# Homo sapiens ZFYVE26 Zinc finger FYVE domain-containing protein 26 [Q68DK2]

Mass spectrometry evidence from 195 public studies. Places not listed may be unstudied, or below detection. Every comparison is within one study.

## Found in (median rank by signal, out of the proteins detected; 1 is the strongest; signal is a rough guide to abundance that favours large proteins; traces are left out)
- IMR-90 cells; rank 440 of 8100 (1 study)
- pelvis bone marrow; rank 950 of 5500 (1 study)
- RCC4 cells; rank 1200 of 6300 (1 study)
- ovarian tumor; rank 1600 of 8900 (1 study)
- D283 Med cells; rank 1700 of 9600 (1 study)
- Purkinje cells; rank 1000 of 3400 (1 study)
- vertebra bone marrow; rank 1500 of 5400 (1 study)
- kidney tubular epithelial cells; rank 2000 of 9200 (1 study)
- MO3.13 cells; rank 880 of 1700 (1 study)
- WM239A cells; rank 2000 of 7200 (1 study)
- skull; rank 1700 of 5100 (1 study)
- lymphoma cell lines; rank 2400 of 9100 (1 study)
- carotid atherosclerotic plaque; rank 1700 of 4400 (1 study)
- THP-1 macrophages; rank 1900 of 4500 (2 studies, 1200 to 2600)
- skull bone marrow; rank 2000 of 4300 (1 study)
- synovial membrane; rank 2500 of 7000 (1 study)
- mature monocyte-derived dendritic cells (Homo sapiens with human herpesvirus 1); rank 1900 of 3800 (1 study)
- THP-1 macrophages (Homo sapiens with Vaccinia virus); rank 2600 of 7200 (1 study)
- macrophages; rank 1900 of 3600 (2 studies, 1900 to 2000)
- HMC3 cells; rank 3000 of 8200 (1 study)
- cholangiocytes; rank 2900 of 7500 (1 study)
- hCMEC/D3 cells; rank 2500 of 5500 (2 studies, 130 to 4900)
- KBM-7 cells; rank 3000 of 7500 (1 study)
- iPSC-derived astrocytes; rank 2800 of 6900 (2 studies, 1300 to 4400)
- MEL202 R625G-DEG cells; rank 3100 of 7900 (1 study)
- retinal pigment epithelium; rank 2900 of 7100 (1 study)
- lentoid bodies; rank 3300 of 8700 (1 study)
- PANC-1 cells; rank 3400 of 8600 (1 study)
- organotypic epidermis; rank 3000 of 6700 (1 study)
- ERα-CALUX cells; rank 2500 of 4700 (1 study)
- monocyte-derived macrophages; rank 2700 of 5700 (3 studies, 2000 to 3000)
- iPSC-derived microglia; rank 3000 of 6700 (2 studies, 2800 to 3200)
- SK-MEL-28 cells; rank 3800 of 11000 (1 study)
- TEX cells; rank 3100 of 6800 (1 study)
- glioblastoma cells; rank 3100 of 6900 (2 studies, 2200 to 4100)
- mesenchymal stem cells; rank 3200 of 6800 (1 study)
- K029A cells; rank 3100 of 6600 (1 study)
- OCI-Ly1 cells; rank 3500 of 7900 (1 study)
- iPSC-derived macrophages; rank 3400 of 7200 (2 studies, 3200 to 3500)
- liver; rank 3200 of 6700 (2 studies, 1900 to 4600)
- cancer cell lines; rank 3400 of 7300 (1 study)
- BT-549 cells; rank 3400 of 7200 (2 studies, 2900 to 4000)
- pancreatic tumor; rank 3600 of 7600 (1 study)
- pancreatic cancer cells; rank 3200 of 6300 (1 study)
- embryonic stem cells; rank 3700 of 8300 (2 studies, 3000 to 4500)
- lung; rank 4100 of 9800 (2 studies, 2600 to 5500)
- iPSC-derived neural cells; rank 3800 of 8300 (1 study)
- A549 cells; rank 3600 of 7500 (6 studies, 3000 to 5100)
- monocyte-derived mature dendritic cells (Homo sapiens with Human alphaherpesvirus 1); rank 2600 of 3900 (1 study)
- pelvis; rank 3200 of 5400 (1 study)
- MDA-MB-231 cells; rank 4100 of 9300 (5 studies, 1900 to 5500)
- renal proximal tubular epithelial cells; rank 3700 of 7500 (1 study)
- cultured adipocytes; rank 3400 of 6000 (1 study)
- RC-K8 cells; rank 3900 of 7800 (1 study)
- granulosa cells; rank 3300 of 5700 (1 study)
- blood neutrophils; rank 3100 of 5000 (1 study)
- LS180 cells; rank 4600 of 11000 (1 study)
- frontal cortex; rank 2900 of 4100 (1 study)
- renal proximal tubular epithelial cells (Homo sapiens with BK polyomavirus); rank 3900 of 7500 (1 study)
- heart; rank 3000 of 4400 (1 study)
- JJN-3 cells; rank 4200 of 8400 (1 study)
- iPSC-derived retinal pigment epithelium; rank 4000 of 7600 (1 study)
- cerebral organoids; rank 3800 of 6800 (2 studies, 3300 to 4200)
- SCaBER cells; rank 3400 of 5400 (1 study)
- HFFF-TERT fibroblasts (Homo sapiens with Human betaherpesvirus 5); rank 4100 of 7800 (1 study)
- valve interstitial cells; rank 4000 of 7600 (1 study)
- urothelial cells; rank 4000 of 7500 (1 study)
- urothelial cells (Homo sapiens with BK polyomavirus); rank 4100 of 7500 (1 study)
- T2 cells; rank 3200 of 4700 (1 study)
- ARPE-19 cells; rank 4300 of 8300 (1 study)
- heart left ventricle; rank 3500 of 5500 (3 studies, 1100 to 5400)
- 1321N1 cells; rank 4900 of 11000 (1 study)
- DAOY cells; rank 3700 of 5900 (2 studies, 3200 to 4100)
- MRC-5 cells; rank 3700 of 5900 (1 study)
- induced pluripotent stem cells; rank 4500 of 8800 (4 studies, 3400 to 6000)
- embryoid bodies; rank 4700 of 9500 (1 study)
- SaOS-2 cells; rank 4000 of 7000 (1 study)
- breast tumor; rank 3900 of 6700 (1 study)
- skin fibroblasts; rank 3900 of 6500 (2 studies, 2200 to 5600)
- T47D cells; rank 4000 of 6900 (1 study)
- U2OS cells; rank 4300 of 8000 (5 studies, 3900 to 5800)
- iPSC-derived cardiomyocytes; rank 5100 of 11000 (1 study)
- HEK293 cells; rank 4600 of 9000 (5 studies, 1800 to 6300)
- Caco-2 cells; rank 3800 of 6000 (2 studies, 3400 to 4200)
- HCT116 cells; rank 4800 of 9600 (2 studies, 3200 to 6400)
- NCI-H929 cells; rank 4600 of 8500 (1 study)
- TIG-3 cells; rank 4000 of 6700 (1 study)
- MRC-5 cells (Homo sapiens with Simian adenovirus Y25 with Severe acute respiratory syndrome coronavirus 2); rank 3800 of 5900 (1 study)
- proximal tubular epithelial cells; rank 4000 of 6400 (1 study)
- interventricular septum; rank 3700 of 5400 (1 study)
- iPSC-derived astrocytes (Homo sapiens with JC polyomavirus); rank 4400 of 7600 (1 study)
- prostate cancer organoids; rank 4300 of 7100 (1 study)
- melanoma cells; rank 4400 of 7400 (1 study)
- microglia; rank 4400 of 7200 (1 study)
- NALM-6 cells; rank 4700 of 8100 (1 study)
- esophagus; rank 4100 of 6000 (1 study)
- OVCAR-3 cells; rank 5000 of 8700 (2 studies, 3700 to 6200)
- patient-derived tumoroids; rank 4300 of 6600 (1 study)
- HEK293T cells; rank 4800 of 8000 (6 studies, 3100 to 6000)
- GP2d cells; rank 4400 of 6700 (1 study)
- A549 cells (Homo sapiens with Influenza A virus); rank 5000 of 8600 (1 study)
- Jurkat cells; rank 5000 of 8400 (2 studies, 3800 to 6200)
- umbilical vein endothelial cells; rank 4400 of 6500 (1 study)
- SW620 cells; rank 4700 of 7200 (1 study)
- Mast97 cells; rank 5200 of 8700 (1 study)
- RKO cells; rank 4700 of 7000 (1 study)
- K562 cells; rank 5000 of 7700 (5 studies, 3200 to 5200)
- EBC-1 cells; rank 4800 of 7100 (1 study)
- LM2 cells; rank 4900 of 7400 (1 study)
- cultured breast cell line; rank 4800 of 6900 (1 study)
- SH-SY5Y cells; rank 5600 of 9400 (3 studies, 3900 to 6300)
- mammary xenograft tumor (Homo sapiens with Mus musculus); rank 5200 of 8300 (1 study)
- placenta barrier model; rank 4900 of 7000 (1 study)
- MCF7 cells; rank 5200 of 7900 (4 studies, 4500 to 5300)
- trophectoderm-like cells; rank 5400 of 8600 (1 study)
- NCI-H2030 cells; rank 5200 of 7900 (1 study)
- PC-3 cells; rank 5100 of 7500 (3 studies, 4700 to 5400)
- NCI-H1975 cells; rank 5300 of 7900 (1 study)
- endothelial colony forming cells; rank 5400 of 8300 (1 study)
- CD4+ T cells; rank 5200 of 7700 (1 study)
- LPS141 cells; rank 5500 of 8200 (1 study)
- MDA-MB-468 cells; rank 6300 of 11000 (1 study)
- DLD-1 cells; rank 6000 of 9300 (2 studies, 5900 to 6100)
- HepG2 cells; rank 5900 of 9000 (2 studies, 5500 to 6400)
- head and neck squamous cell carcinoma tumor; rank 6100 of 9200 (1 study)
- cultured cancer cells; rank 5800 of 8300 (1 study)

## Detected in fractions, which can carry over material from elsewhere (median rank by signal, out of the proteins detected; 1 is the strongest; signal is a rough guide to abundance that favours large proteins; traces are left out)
- metastatic melanoma tissue, extracellular vesicles; rank 920 of 6000 (1 study)

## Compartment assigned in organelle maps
- nucleus (UniProt gives cytoplasm and cytoskeleton); U2OS cells, SGBS preadipocytes
- Golgi apparatus, including endosome and lysosome (UniProt gives cytoplasm and cytoskeleton); HCC827 cells
- lysosome (UniProt gives cytoplasm and cytoskeleton); HEK293 cells

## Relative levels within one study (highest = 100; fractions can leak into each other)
- soft tissue cancer cell lines 100, upper aerodigestive tract cancer cell lines 85, thyroid cancer cells 83, central nervous system cancer cell lines 79, down to biliary tract cancer cell lines 38
- T47D cells 100, HCC1419 cells 84, BT-20 cells 61, HCC38 cells 60, down to MDA-MB-157 cells 43
- CCRF-SB cells 100, NALM-16 cells 96, TALL-104 cells 91, COG-LL-356h cells 86, down to P30-OHKUBO cells 32
- skull 100, pelvis 37, vertebra 22
- U2OS cells 100, HEK293T cells 75, RPE1 cells 68, HCT116 cells 45

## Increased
- 6 Gy irradiation (48 h) vs untreated, in PBRM1 knockout cells [human 1BR3-hTERT immortalized fibroblasts]: 1.5-fold (n=2)
- 14 days of differentiation (PBS) vs undifferentiated [human neural stem cells differentiated in culture for 14 days vs human neural stem cells in culture]: 1.5-fold (n=3)
- SBDS siRNA vs AllStars control siRNA, 2 days [human foreskin fibroblast line hFF]: 1.7-fold (n=3)
- Ngn2-induced neurons (18 days) vs hiPSCs [human hiPSC-derived Ngn2-induced neurons vs human hiPSCs]: 2.3-fold (n=2)
- day 60 vs day 5 of maturation, cTnC D65A mutant [human iPSC-derived cardiomyocytes]: 2.9-fold (n=3)
- day 7 of neuronal differentiation vs undifferentiated iPSCs [human KOLF2.1J iPSCs differentiated into neurons in culture]: 2.7-fold (n=5)
- day 10 of neuronal differentiation vs undifferentiated iPSCs [human KOLF2.1J iPSCs differentiated into neurons in culture]: 2.7-fold (n=5)
- day 14 of neuronal differentiation vs undifferentiated iPSCs [human KOLF2.1J iPSCs differentiated into neurons in culture]: 3.4-fold (n=5)
- day 21 of neuronal differentiation vs undifferentiated iPSCs [human KOLF2.1J iPSCs differentiated into neurons in culture]: 3.9-fold (n=5)
- day 28 of neuronal differentiation vs undifferentiated iPSCs [human KOLF2.1J iPSCs differentiated into neurons in culture]: 3.5-fold (n=5)
- day 21 of differentiation vs day 0 iPSCs [human Ff-I01 iPSCs differentiated into hepatocyte-like cells in 2D culture]: 1.6-fold (n=3)
- apical-out suspension culture vs Matrigel culture, both in differentiation medium for 6 days [human jejunal enteroids derived from adult stem cells]: 6.5-fold (n=4)
- MYLIP knockdown vs non-targeting control [lysosomes isolated by Lyso-IP from human K562 CRISPRi cells (total lysosomal extract)]: 1.6-fold (n=3)
- differentiation day 1 (24 h) vs proliferating myoblasts (day -1) [immortalized human KM155C25 skeletal muscle satellite cells]: 1.3-fold (n=3)
- differentiation day 3 (72 h) vs proliferating myoblasts (day -1) [immortalized human KM155C25 skeletal muscle satellite cells]: 1.3-fold (n=3)
- M1 macrophages vs monocytes [monocyte-derived myeloid cells from healthy human blood donors vs monocytes from healthy human blood donors]: 2.2-fold (n=3)
- M2 macrophages vs monocytes [monocyte-derived myeloid cells from healthy human blood donors vs monocytes from healthy human blood donors]: 1.9-fold (n=3)
- co-culture with neural progenitor cells vs spheroids alone [human MCF-7 breast cancer cells FACS-sorted from 3D spheroids]: 1.3-fold (n=4)
- long-term estrogen deprivation vs parental regular medium [human MCF7 breast cancer cells]: 1.5-fold (n=3)
- PC3 prostate cancer cells vs benign RWPE-1 cells, both in MEM [human PC3 prostate cancer cells vs human RWPE-1 benign prostate epithelial cells]: 2.4-fold (n=3)
- ZNF217 knockout vs wild type [human RC-K8 lymphoma cell clones]: 1.7-fold (n=4)
- day 3 vs day 0 of neuronal induction, 2D culture [human ReNcell neural stem cells differentiated into neurons]: 1.5-fold (n=2)
- day 8 vs day 0 of neuronal induction, 2D culture [human ReNcell neural stem cells differentiated into neurons]: 1.6-fold (n=2)
- day 18 vs day 0 of neuronal induction, 2D culture [human ReNcell neural stem cells differentiated into neurons]: 2.2-fold (n=2)
- day 3 vs day 0 of neuronal induction, 3D culture [human ReNcell neural stem cells differentiated into neurons]: 1.5-fold (n=2); this study has 2 more such comparisons
- differentiation for 10 days vs undifferentiated, wild type [human SH-SY5Y neuroblastoma cells]: 2-fold (n=3)
- 500 nM decitabine vs untreated [human SKOV3-IP1 ovarian cancer cells]: quantified only in decitabine (n=3)
- PMA-differentiated M0 macrophages vs undifferentiated THP-1 monocytes [PMA-differentiated human THP-1 macrophages vs human THP-1 cells]: 3.1-fold (n=3)
- H2O2 (20 min) vs untreated [chromatin fraction of human U2OS cells]: 1.5-fold (n=4)
- H2O2 (60 min) vs untreated [chromatin fraction of human U2OS cells]: 2-fold (n=4)

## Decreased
- EBV infection (2 days) vs uninfected [primary B cells isolated from human peripheral blood and cultured]: 1.4-fold (n=3)
- EBV infection (4 days) vs uninfected [primary B cells isolated from human peripheral blood and cultured]: 1.6-fold (n=3)
- EBV infection (7 days) vs uninfected [primary B cells isolated from human peripheral blood and cultured]: 1.5-fold (n=3)
- covalent PIN1 inhibitor CL41 vs DMSO [cultured human cells]: 1.5-fold (n=2)
- CB039 (24 h) vs DMSO [human HCT-116 colon cancer cells]: 1.9-fold (n=4)
- chronic heat stress 39 °C for 1 day vs 37 °C, wild type [human HEK293T cells]: 4.2-fold (n=3)
- chronic heat stress 39 °C for 4 days vs 37 °C, wild type [human HEK293T cells]: 3-fold (n=3)
- chronic heat stress 39 °C for 1 day vs 37 °C, Hsp90α knockout [human HEK293T cells]: 1.5-fold (n=3)
- chronic heat stress 39 °C for 4 days vs 37 °C, Hsp90α knockout [human HEK293T cells]: 2.9-fold (n=3)
- LYSET knockout vs wild type [lysosomes purified from human HEK293T cells]: 2.9-fold (n=3)
- vaccinia virus infection (18 h) vs mock [human HFFF-TERT fibroblasts, cell-surface glycoprotein enrichment]: 2.3-fold (n=2)
- Inflachromene (5 days) vs untreated [proliferative early-passage human IMR90 lung fibroblasts]: 1.5-fold (n=3)
- DMAG-17 (3 days) vs untreated [proliferative early-passage human IMR90 lung fibroblasts]: 1.8-fold (n=3)
- induced hepatocytes vs iPSCs, both control [induced hepatocytes differentiated from human iPSCs in culture vs human induced pluripotent stem cells]: 1.7-fold (n=5)
- day 4 of differentiation vs day 0 iPSCs [human Ff-I01 iPSCs differentiated into hepatocyte-like cells in 2D culture]: 1.7-fold (n=2)
- chronic BRAF-inhibitor resistant vs parental, both DMSO-treated [human K029A melanoma cells]: 2.8-fold (n=3)
- compound T (48 h) vs DMSO [human PC3 cells]: 1.6-fold (n=3)
- M2-like polarization (IL-4 + IL-13) vs M0 macrophages [PMA-differentiated human THP-1 macrophages]: 1.6-fold (n=3)
- Bardoxolone vs DMSO [human U2OS cells]: 2.6-fold (n=4)

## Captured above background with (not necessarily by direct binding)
- RAF1 catalytic domain-TurboID vs GFP-TurboID, both in full medium [streptavidin pull-downs of biotinylated proteins from human cells with doxycycline-inducible TurboID fusions]: quantified only in CAT full medium (n=3)
- lysosomal APEX2 (LAMP1) vs cytosolic APEX2 (NES) [streptavidin pull-downs of APEX2-biotinylated proteins from human HEK293T cells]: 54-fold (n=3)
- late endosome/lysosome APEX2 (LAMTOR1) vs cytosolic APEX2 (NES) [streptavidin pull-downs of APEX2-biotinylated proteins from human HEK293T cells]: 14-fold (n=3)
- wild-type ZFP36L1-APEX2 pull-down vs GFP-APEX2 control [streptavidin pull-downs of APEX2-labelled proteins from human HEK293T cells expressing APEX2 fusion constructs]: 3-fold (n=3)
- FLAG-USP19 pull-down vs FLAG-MXRA8 pull-down [anti-FLAG pull-downs from human HEK293T cells]: 3.3-fold (n=4)

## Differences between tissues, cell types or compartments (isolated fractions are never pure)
- late vs early endosomes, infected without amphotericin B [Homo sapiens A549 cells]: 4-fold higher (n=3)
- nucleus vs cytosol, resting cells [Homo sapiens CD4+ T cells]: 3-fold lower (n=3)
- membrane/organelle fraction vs cytosol, resting cells [Homo sapiens CD4+ T cells]: 2.2-fold lower (n=3)
- skull vs pelvis [Homo sapiens]: 2.7-fold higher (n=15)
- skull vs vertebra [Homo sapiens]: 4.3-fold higher (n=15)

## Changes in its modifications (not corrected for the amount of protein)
- S1275 phosphorylation (Q68DK2): 10% serum (10 min) vs untreated [human HaCaT cells]: 37-fold higher (n=4)
- S1275 phosphorylation (Q68DK2): 10% serum (10 min) vs untreated [human HepG2 cells]: 130-fold higher (n=4)
- S1275 phosphorylation (Q68DK2): 10% serum (10 min) vs untreated [human MIA PaCa-2 cells]: 32-fold higher (n=4)
- S144 phosphorylation (Q68DK2): 10% serum (10 min) vs untreated [human HaCaT cells]: 11-fold higher (n=4)
- S144 phosphorylation (Q68DK2): brigatinib (2.5 µM, 24 h) vs untreated [human OVCAR-8 ovarian cancer cells]: 1.9-fold lower (n=3)
- S144 phosphorylation (Q68DK2): okadaic acid vs untreated [human retinal pigment epithelial cells]: 1.4-fold lower (n=3)
- S1762 phosphorylation (Q68DK2): 10% serum (10 min) vs untreated [human BT-474 cells]: 18-fold higher (n=4)
- S1764 phosphorylation (Q68DK2): SCF (8 min) vs untreated [human skin-derived mast cells cultured from skin]: 2-fold higher (n=3)
- S1764 phosphorylation (Q68DK2): SCF (8 min) vs untreated [human skin-derived mast cells cultured from foreskin tissue]: 2-fold higher (n=3)
- S1780 phosphorylation (Q68DK2): 10% serum (10 min) vs untreated [human ML-1 cells]: 23-fold higher (n=4)
- S297 phosphorylation (Q68DK2): hypoxia and glucose deprivation vs normoxia and glucose-replete [human 5637 bladder cancer cells]: quantified only in 5637 normoxia (n=3)
- S297 phosphorylation (Q68DK2): cisplatin for 24 h vs untreated, V5-CT45 cells [human OVCAR5 ovarian cancer cells]: 2-fold lower (n=4)
- S297 phosphorylation (Q68DK2): DYRK1A(WT)-SFB overexpression vs parental [human RPE-1 retinal pigment epithelial cells]: 2.3-fold higher (n=4)
- S297 phosphorylation (Q68DK2): kinase-dead DYRK1A(K188R)-SFB vs wild-type DYRK1A-SFB overexpression [human RPE-1 retinal pigment epithelial cells]: 3-fold lower (n=4)
- S297 phosphorylation (Q68DK2): SCF (30 min) vs untreated [human skin-derived mast cells cultured from skin]: 2.8-fold lower (n=3)
- S297 phosphorylation (Q68DK2): SCF (30 min) vs untreated [human skin-derived mast cells cultured from foreskin tissue]: 2.8-fold lower (n=3)
- T1105 phosphorylation (Q68DK2): 30 min anti-IgM stimulation vs unstimulated, both with DMSO solvent [human BL-2 Burkitt lymphoma cells]: 1.5-fold higher (n=2)